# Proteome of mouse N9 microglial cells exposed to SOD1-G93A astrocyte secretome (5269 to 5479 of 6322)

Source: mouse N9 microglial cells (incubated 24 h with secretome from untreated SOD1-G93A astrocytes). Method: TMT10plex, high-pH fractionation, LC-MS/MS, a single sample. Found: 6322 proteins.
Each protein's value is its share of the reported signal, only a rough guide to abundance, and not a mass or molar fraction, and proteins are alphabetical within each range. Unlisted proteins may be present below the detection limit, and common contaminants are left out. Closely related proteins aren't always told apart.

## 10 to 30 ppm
Gene name	Accession	Description
4931406P16RIK	A0A0U1RNZ3	Protein 4931406P16Rik
6430548M08Rik	Q3TA40	Protein 6430548M08Rik
AAMDC	D3YZD8	Mth938 domain-containing protein
Abhd6	Q8R2Y0	Monoacylglycerol lipase ABHD6
AKR1B10	G5E895	MCG142264, isoform CRA_b
AMOTL2	B8JK87	Angiomotin-like protein 2
Anapc10	Q8K2H6	Anaphase-promoting complex subunit 10
Ankib1	Q6ZPS6	Ankyrin repeat and IBR domain-containing protein 1
Ankrd46	Q8BTZ5	Ankyrin repeat domain-containing protein 46
Ano8	Q6PB70	Anoctamin-8
Aqp1	Q02013	Aquaporin-1
ARHGAP29	A0A0G2JEL5	Rho GTPase-activating protein 29
Aspm	Q8CJ27	Abnormal spindle-like microcephaly-associated protein homolog
Atad5	Q4QY64	ATPase family AAA domain-containing protein 5
ATRAID	F6RYG0	All-trans retinoic acid-induced differentiation factor
Birc2	Q62210	Baculoviral IAP repeat-containing protein 2
Bltp2	Q5SYL3	Bridge-like lipid transfer protein family member 2
Bmp1	P98063	Bone morphogenetic protein 1
Borcs8	D3Z373	Protein Borcs8
Bpgm	P15327	Bisphosphoglycerate mutase
Brd7	O88665	Bromodomain-containing protein 7
Bsdc1	Q80Y55	BSD domain-containing protein 1
BTBD2	E9PUS2	Protein Btbd2
BTD	A0A0R4J131	Biotinidase
C1galt1	Q9JJ06	Glycoprotein-N-acetylgalactosamine 3-beta-galactosyltransferase 1
C1galt1c1	Q9JMG2	C1GALT1-specific chaperone 1
CBL	A0A0U1RP47	E3 ubiquitin-protein ligase CBL
Ccnd3	P30282	G1/S-specific cyclin-D3
Cd2bp2	Q9CWK3	CD2 antigen cytoplasmic tail-binding protein 2
Cd40	P27512	Tumor necrosis factor receptor superfamily member 5
Cdkn1b	P46414	Cyclin-dependent kinase inhibitor 1B
Cdkn2b	P55271	Cyclin-dependent kinase 4 inhibitor B
Clcn4	Q61418	H(+)/Cl(-) exchange transporter 4
Cnot6l	Q8VEG6	CCR4-NOT transcription complex subunit 6-like
COMMD8	Q4QQP1	COMM domain containing 8
Cop1	Q9R1A8	E3 ubiquitin-protein ligase COP1
Copz2	Q9JHH9	Coatomer subunit zeta-2
COQ7	A0A140LIF0	5-demethoxyubiquinone hydroxylase, mitochondrial
CSNK1G1	A0A0U1RNW0	Casein kinase I isoform gamma-1
CTIF	E9Q1U6	CBP80/20-dependent translation initiation factor
CUTA	D5MCW4	Protein CutA
DCAF4	Q99LF7	Protein Dcaf4
DCUN1D3	D3YWG7	DCN1-like protein
Ddr2	Q62371	Discoidin domain-containing receptor 2
Ddx49	Q4FZF3	Probable ATP-dependent RNA helicase DDX49
Dennd3	A2RT67	DENN domain-containing protein 3
Dlg4	Q62108	Disks large homolog 4
Dmac2l	Q9CRA7	ATP synthase subunit s, mitochondrial
Dnaaf3	Q3UYV8	Dynein axonemal assembly factor 3
DNMBP	A0A0R4J055	Dynamin-binding protein
Dpysl4	O35098	Dihydropyrimidinase-related protein 4
DSTYK	A0A087WP69	Dual serine/threonine and tyrosine protein kinase
Ehbp1	Q69ZW3	EH domain-binding protein 1
Ercc6	F8VPZ5	DNA excision repair protein ERCC-6
EXOC6	Q3U9D6	Exocyst complex component 6
FAM135A	A0A087WP54	Protein FAM135A
FAM234A	F6SQM4	Protein FAM234A
FAM3A	I7HJS7	Novel protein
Fbxo4	Q8CHQ0	F-box only protein 4
Fbxo9	Q8BK06	F-box only protein 9
FGD4	F8WGX0	FYVE, RhoGEF and PH domain-containing protein 4
Gdpd5	Q640M6	Glycerophosphodiester phosphodiesterase domain-containing protein 5
Gfpt2	Q9Z2Z9	Glutamine--fructose-6-phosphate aminotransferase [isomerizing] 2
Gk5	Q8BX05	Glycerol kinase 5
GM340	F6RGI3	Protein Gm340
Gnb5	P62881	Guanine nucleotide-binding protein subunit beta-5
Grpel2	O88396	GrpE protein homolog 2, mitochondrial
Hdgfl3	Q9JMG7	Hepatoma-derived growth factor-related protein 3
Hif1an	Q8BLR9	Hypoxia-inducible factor 1-alpha inhibitor
Hikeshi	Q9DD02	Protein Hikeshi
Hook1	Q8BIL5	Protein Hook homolog 1
HPS5	E9Q3X4	Hermansky-Pudlak syndrome 5 protein homolog
Hsf1	P38532	Heat shock factor protein 1
Idua	P48441	Alpha-L-iduronidase
Ifih1	Q8R5F7	Interferon-induced helicase C domain-containing protein 1
IFIT2	Q6GTM0	Ifit2 protein
IKBKG	E9Q2Y3	NF-kappa-B essential modulator
Ip6k1	Q6PD10	Inositol hexakisphosphate kinase 1
Irs1	P35569	Insulin receptor substrate 1
KCTD10	F8WGQ9	BTB/POZ domain-containing adapter for CUL3-mediated RhoA degradation protein 3
KCTD9	E9PUA6	BTB/POZ domain-containing protein KCTD9
KPNA4	A0A0B4J1E7	Importin subunit alpha-3
LAMTOR1	A0A0A6YX02	Ragulator complex protein LAMTOR1
Lamtor3	O88653	Ragulator complex protein LAMTOR3
Ldb1	P70662	LIM domain-binding protein 1
Lrch4	Q921G6	Leucine-rich repeat and calponin homology domain-containing protein 4
LRRC16A	D3Z030	F-actin-uncapping protein LRRC16A
Lrrc42	Q8R2U7	Leucine-rich repeat-containing protein 42
Macrod1	Q922B1	ADP-ribose glycohydrolase MACROD1
Map1lc3b	Q9CQV6	Microtubule-associated protein 1 light chain 3 beta
MAPK10	Q80W82	Mitogen-activated protein kinase
Marchf6	Q6ZQ89	E3 ubiquitin-protein ligase MARCHF6
MAST3	E9Q8S5	Microtubule-associated serine/threonine-protein kinase 3
Med6	Q921D4	Mediator of RNA polymerase II transcription subunit 6
Melk	Q61846	Maternal embryonic leucine zipper kinase
Mff	Q6PCP5	Mitochondrial fission factor
MFSD3	A0A0R4J004	Major facilitator superfamily domain containing 3
Mical2	Q8BML1	[F-actin]-monooxygenase MICAL2
Micu3	Q9CTY5	Calcium uptake protein 3, mitochondrial
Mlst8	Q9DCJ1	Target of rapamycin complex subunit LST8
Mon1b	Q8BMQ8	Vacuolar fusion protein MON1 homolog B
Mpp2	Q9WV34	MAGUK p55 subfamily member 2
Mras	O08989	Ras-related protein M-Ras
MSH3	A0A087WQ16	DNA mismatch repair protein Msh3
Mterf4	Q8BVN4	Transcription termination factor 4, mitochondrial
MTMR2	Q6P572	Mtmr2 protein
MYH13	B1AR69	Protein Myh13
NAB2	Q3TYF1	NGFI-A-binding protein 2
Nacc1	Q7TSZ8	Nucleus accumbens-associated protein 1
Nacc2	Q9DCM7	Nucleus accumbens-associated protein 2
NCOA3	A2A468	Nuclear receptor coactivator 3
Ndufaf5	A2APY7	Arginine-hydroxylase NDUFAF5, mitochondrial
NEDD4L	E9PXB7	E3 ubiquitin-protein ligase NEDD4-like
Nme1	P15532	Nucleoside diphosphate kinase A
Nr3c1	P06537	Glucocorticoid receptor
OSCP1	A2A8Y5	Organic solute carrier 1
P3h4	Q8K2B0	Endoplasmic reticulum protein SC65
Pask	Q8CEE6	PAS domain-containing serine/threonine-protein kinase
Pdcd4	Q61823	Programmed cell death protein 4
Pdcl	Q9DBX2	Phosducin-like protein
Pdss1	Q33DR2	All trans-polyprenyl-diphosphate synthase PDSS1
Pex16	Q91XC9	Peroxisomal membrane protein PEX16
PHYHD1	A0A0A0MQG9	Phytanoyl-CoA dioxygenase domain-containing protein 1
Plekhf1	Q3TB82	Pleckstrin homology domain-containing family F member 1
Polr2g	P62488	DNA-directed RNA polymerase II subunit RPB7
Polr2i	P60898	DNA-directed RNA polymerase II subunit RPB9
PPP1R12C	F6XWD4	Protein phosphatase 1 regulatory subunit 12C
Prmt6	Q6NZB1	Protein arginine N-methyltransferase 6
Psmg3	Q9CZH3	Proteasome assembly chaperone 3
Ptcd1	Q8C2E4	Pentatricopeptide repeat-containing protein 1, mitochondrial
Ptges	Q9JM51	Prostaglandin E synthase
Pym1	Q8CHP5	Partner of Y14 and mago
Rab33b	O35963	Ras-related protein Rab-33B
Rab39	Q0PD15	RAB39, member RAS oncogene family
RAP1A	A0A0G2JE52	Ras-related protein Rap-1A
Rbl1	Q64701	Retinoblastoma-like protein 1
RBM33	D3Z5I9	RNA-binding protein 33
RBMS2	E9Q7G6	RNA-binding motif, single-stranded-interacting protein 2
RCOR2	A0A0R4J1I0	REST corepressor 2
Rdh10	Q8VCH7	Retinol dehydrogenase 10
Rftn2	Q8CHX7	Raftlin-2
Rfx1	P48377	MHC class II regulatory factor RFX1
Rnf121	Q8R1Z9	E3 ubiquitin ligase Rnf121
Rogdi	Q3TDK6	Protein rogdi homolog
Rwdd4a	H3BJI4	RWD domain containing 4A, isoform CRA_b
Sat2	Q6P8J2	Thialysine N-epsilon-acetyltransferase
Scaf1	Q5U4C3	Splicing factor, arginine/serine-rich 19
Scmh1	Q8K214	Polycomb protein SCMH1
Selenoo	Q9DBC0	Protein adenylyltransferase SelO, mitochondrial
SENP6	H3BLA9	Sentrin-specific protease 6
SENP8	A0A0R4J234	Sentrin-specific protease 8
Septin6	Q9R1T4	Septin-6
Serpinb2	P12388	Plasminogen activator inhibitor 2, macrophage
Setx	A2AKX3	Probable helicase senataxin
Sf3b5	Q923D4	Splicing factor 3B subunit 5
Sh3bp4	Q921I6	SH3 domain-binding protein 4
Shb	Q6PD21	SH2 domain-containing adapter protein B
Slc20a2	Q80UP8	Sodium-dependent phosphate transporter 2
Slc25a30	Q9CR58	Kidney mitochondrial carrier protein 1
Slc29a3	Q99P65	Equilibrative nucleoside transporter 3
Slc37a2	Q9WU81	Glucose-6-phosphate exchanger SLC37A2
SMIM4	A0A0R3P9C4	Small integral membrane protein 4
Smndc1	Q8BGT7	Survival of motor neuron-related-splicing factor 30
Smpd1	Q04519	Sphingomyelin phosphodiesterase
SPNS1	D3YTR6	Protein spinster homolog 1
SSFA2	A2AQD5	Sperm-specific antigen 2 homolog
Stambpl1	Q76N33	AMSH-like protease
Stk11ip	Q3TAA7	Serine/threonine-protein kinase 11-interacting protein
STK19	Q3TG64	MCG134593, isoform CRA_a
Stmn2	P55821	Stathmin-2
Stx1b	P61264	Syntaxin-1B
Suco	Q8C341	SUN domain-containing ossification factor
Syne3	Q4FZC9	Nesprin-3
Tango6	Q8C3S2	Transport and Golgi organization protein 6 homolog
Tbc1d10b	Q8BHL3	TBC1 domain family member 10B
Tbc1d2b	Q3U0J8	TBC1 domain family member 2B
Tcaf1	Q8BNE1	TRPM8 channel-associated factor 1
Tec	P24604	Tyrosine-protein kinase Tec
TIGAR	B2RWB7	9630033F20Rik protein
TINAGL1	H3BJ97	Tubulointerstitial nephritis antigen-like
Tmem165	P52875	Putative divalent cation/proton antiporter TMEM165
Tmem259	Q8CIV2	Membralin
Tmem68	Q9D850	DGAT1/2-independent enzyme synthesizing storage lipids
TMEM70	A0A0R4J272	Transmembrane protein 70, mitochondrial
Tmem87b	Q8BKU8	Transmembrane protein 87B
TRABD	E9Q7A5	TraB domain-containing protein
Trp53	I7HIK9	Cellular tumor antigen p53
Tspan6	O70401	Tetraspanin-6
TSSC4	D3YYU6	Protein TSSC4
Ttc12	Q8BW49	Tetratricopeptide repeat protein 12
Ttc19	Q8CC21	Tetratricopeptide repeat protein 19, mitochondrial
Ttc7b	E9Q6P5	Tetratricopeptide repeat protein 7B
TUBGCP6	E9Q6P4	Gamma-tubulin complex component 6
Tysnd1	Q9DBA6	Peroxisomal leader peptide-processing protease
Ubac2	Q8R1K1	Ubiquitin-associated domain-containing protein 2
Ubash3b	Q8BGG7	Ubiquitin-associated and SH3 domain-containing protein B
Ubtd1	Q91WB7	Ubiquitin domain-containing protein 1
Uros	P51163	Uroporphyrinogen-III synthase
USP46	D3YVU0	Ubiquitin carboxyl-terminal hydrolase 46
Washc3	Q9CR27	WASH complex subunit 3
WBSCR27	A0A0J9YUG5	Protein Wbscr27
Wdr47	Q8CGF6	WD repeat-containing protein 47
Wdtc1	Q80ZK9	WD and tetratricopeptide repeats protein 1
YIF1B	A0A140LHN0	Protein YIF1B
Zcchc24	B2RVL6	Zinc finger CCHC domain-containing protein 24
ZFC3H1	B2RT41	Protein Zfc3h1
Zmiz1	Q6P1E1	Zinc finger MIZ domain-containing protein 1
Znf219	Q6IQX8	Zinc finger protein 219
Znf385a	Q8VD12	Zinc finger protein 385A
Znf451	Q8C0P7	E3 SUMO-protein ligase ZNF451
Znf462	B1AWL2	Zinc finger protein 462